## Slc7a10 Asc-type amino acid transporter 1, Rattus norvegicus [P63116]

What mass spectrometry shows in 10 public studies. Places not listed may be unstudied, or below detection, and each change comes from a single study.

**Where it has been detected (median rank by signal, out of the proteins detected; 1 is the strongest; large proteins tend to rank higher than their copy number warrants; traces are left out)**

- spinal cord | rank 1800 of 5500 (2 studies, 1700 to 1900)
- spinal dorsal horn | rank 1200 of 1700 (1 study)
- medial amygdala | rank 2500 of 4500 (1 study)
- nucleus accumbens | rank 2900 of 5900 (2 studies, 1600 to 4300)
- hippocampus | rank 3700 of 8000 (3 studies, 2200 to 5400)
- frontal cortex | rank 2900 of 4800 (1 study)